# Mus musculus Col6a5 – Collagen alpha-5(VI) chain

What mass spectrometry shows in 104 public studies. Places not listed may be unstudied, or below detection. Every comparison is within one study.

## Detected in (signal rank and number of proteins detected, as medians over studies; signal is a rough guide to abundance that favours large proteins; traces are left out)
epididymal white adipose tissue: no. 110 of 4800 (3 studies, 74 to 1200)
back skin dermis: no. 120 of 1900 (1 study)
gonadal adipose tissue: no. 360 of 6400 (1 study)
ear dermis: no. 210 of 2000 (1 study)
superior mesenteric artery: no. 250 of 2400 (1 study)
sciatic nerve: no. 430 of 6400 (5 studies, 210 to 1300)
hepatocellular carcinoma tumor: no. 280 of 1100 (1 study)
diaphragm: no. 660 of 6100 (1 study)
intestinal crypt (Paneth cell-enriched): no. 290 of 1000 (1 study)
gonadal white adipocytes: no. 830 of 7600 (1 study)
cortical GFP-negative cells: no. 610 of 3900 (2 studies, 580 to 640)
stomach: no. 1000 of 7700 (3 studies, 570 to 2300)
dorsal root ganglion: no. 1300 of 8800 (2 studies, 810 to 1900)
testis: no. 1400 of 7200 (6 studies, 470 to 4900)
visceral adipose tissue: no. 1400 of 6300 (2 studies, 1300 to 1500)
skin: no. 970 of 2600 (1 study)
subcutaneous white adipose tissue: no. 1500 of 6100 (1 study)
tendon: no. 1200 of 3600 (1 study)
thymus: no. 1800 of 7900 (2 studies, 1500 to 2200)
large intestine: no. 1800 of 7300 (1 study)
jejunum: no. 2000 of 7600 (2 studies, 860 to 3100)
skeletal muscle: no. 1400 of 3500 (4 studies, 530 to 2900)
small intestine: no. 1800 of 6000 (2 studies, 1200 to 2500)
prostate: no. 1300 of 3100 (2 studies)
spleen: no. 2200 of 8100 (5 studies, 1600 to 4100)
glomeruli: no. 2400 of 9700 (1 study)
oocytes: no. 1100 of 2000 (1 study)
cecum: no. 1700 of 4200 (1 study)
tibialis anterior muscle: no. 1200 of 2000 (1 study)
aortic root: no. 1400 of 2400 (1 study)
ileum: no. 1700 of 3800 (2 studies, 780 to 2700)
aorta: no. 1500 of 2900 (2 studies, 780 to 2300)
quadriceps muscle: no. 1600 of 3100 (1 study)
colon: no. 1900 of 4100 (4 studies, 700 to 5800)
lung: no. 2500 of 6800 (4 studies, 2100 to 5200)
colon (Mus musculus with Citrobacter rodentium): no. 2200 of 4700 (1 study)
bone marrow: no. 2700 of 6200 (1 study)
Th2 cells: no. 2900 of 7100 (1 study)
sperm: no. 2400 of 4700 (2 studies, 2000 to 2900)
MII oocytes: no. 2700 of 5200 (2 studies, 2100 to 3300)
late 1-cell embryo: no. 2800 of 5200 (2 studies, 2500 to 3100)
liver: no. 2900 of 5700 (28 studies, middle half 2200 to 3700)
late 2-cell embryo: no. 2800 of 5200 (2 studies, 2400 to 3200)
mini-oocytes: no. 3100 of 6000 (1 study)
ovary: no. 3300 of 6900 (2 studies, 1100 to 5400)
thoracic aorta: no. 3600 of 7900 (1 study)
kidney glomerulus: no. 3800 of 8800 (1 study)
pancreas: no. 3800 of 7400 (2 studies, 3400 to 4100)
full-grown oocytes: no. 2900 of 4200 (1 study)
hypothalamus: no. 3600 of 6600 (2 studies, 3300 to 3800)
intestine: no. 4300 of 7800 (2 studies, 4200 to 4400)
subcutaneous adipose tissue: no. 4700 of 8700 (1 study)
proximal colon: no. 4000 of 5900 (1 study)

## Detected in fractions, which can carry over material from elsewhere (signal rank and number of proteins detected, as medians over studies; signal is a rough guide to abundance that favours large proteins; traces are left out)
adipocytes, extracellular vesicles: no. 8 of 1000 (1 study)
prostate dorsolateral lobe, extracellular matrix: no. 46 of 1200 (1 study)
pancreas, extracellular matrix-enriched fraction: no. 130 of 1200 (1 study)
gonadal white adipocytes, culture medium: no. 320 of 6900 (1 study)
urinary bladder, integral membranes: no. 270 of 1800 (1 study)
MC3T3-E1 cells, matrix vesicles: no. 310 of 1600 (1 study)
brain, extracellular vesicles: no. 600 of 3700 (1 study)
liver, extracellular matrix: no. 540 of 2800 (1 study)

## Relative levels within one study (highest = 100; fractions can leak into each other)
intestinal crypt (Paneth cell-enriched) 100, intestinal smooth muscle 35, intestinal villus 15
kidney 100, liver 73, brain 39
gonadal adipose tissue 100, stomach 87, skeletal muscle 40, subcutaneous white adipose tissue 28, down to kidney 7
sciatic nerve 100, dorsal root ganglion 35, paw skin 2

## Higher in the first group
cecum of adult female C57BL/6J mice | germ-free vs conventional microbiota | 2.7× (n=7)
epididymal visceral white adipose tissue of mice | 8 weeks high-fat diet vs 8 weeks regular chow | 2.2× (n=5)
forepaws of mice | RDEB vs wild type, 10 weeks old | 7.8× (n=3)
livers of adult female mice after 24 h fasting | hepatocyte Tsc1 knockout with RagA GTP vs wild type | 2.4× (n=4)
oocytes isolated from mouse ovaries | postnatal day 5 vs day 2 | 3× (n=6)
sciatic nerve of C57BL/6J mice | 14-week-old vs 4-week-old females | 1.7× (n=3)
back skin of mice | old vs young | 2.3× (n=4)

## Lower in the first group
adipocyte-derived extracellular vesicles from epididymal white adipose tissue of male C57BL/6J mice, isolated by ultracentrifugation | obese vs lean mice, ultracentrifugation-isolated AdEVs | 2.5× (n=4)
adipocyte-derived extracellular vesicles from epididymal white adipose tissue of male C57BL/6J mice, isolated by size-exclusion chromatography | obese vs lean mice, SEC-isolated AdEVs | 2.6× (n=4)
decellularized extracellular matrix of colon from mice | DSS colitis day 10 vs healthy | 3× (n=5)
decellularized extracellular matrix of colon from mice | DSS colitis day 80 vs healthy | 2.4× (n=5)
peptidisc membrane protein library from liver of mice | high-fat diet with ethanol in drinking water vs untreated | 1.7× (n=3)
liver of mice | high-fat diet vs normal chow diet | 2.4× (n=8)
sciatic nerve of 4-week-old male mice | spared nerve injury vs sham surgery, 14 days after | 1.6× (n=6)

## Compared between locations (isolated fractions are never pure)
Mus musculus | GFP-positive interneurons vs GFP-negative cells, both from sham mice | 1.7× higher (n=6)
Mus musculus | distal vs proximal colon epithelium | 1.7× higher (n=4)
Mus musculus | dorsal spinal cord vs dorsal root ganglia | quantified only in DRG (n=6)
laser-capture microdissected regions of mouse small intestine | crypt region (Paneth cell-enriched) vs villi | 5.5× higher (n=3)
laser-capture microdissected regions of mouse small intestine | crypt region (Paneth cell-enriched) vs smooth muscle | 3× higher (n=3)
Mus musculus | kidney vs brain | 2.5× higher (n=2)
Mus musculus | liver vs brain | 1.9× higher (n=2)
Mus musculus membranes | lung vs liver | 5.3× lower (n=3)
soleus muscle of mice, dissected into parts | tendon vs muscle-tendon junction | 13× higher (n=4)